## 15-Methylhexadecanoic acid

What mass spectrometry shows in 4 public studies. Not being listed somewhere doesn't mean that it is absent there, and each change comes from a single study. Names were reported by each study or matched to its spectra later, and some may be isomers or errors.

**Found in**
* blood plasma (Bos taurus)  1 study
* uterine fluid (Bos taurus)  1 study
* blood serum (Homo sapiens)  1 study
* feces (Homo sapiens)  1 study
* HEK293 cells (Homo sapiens)  1 study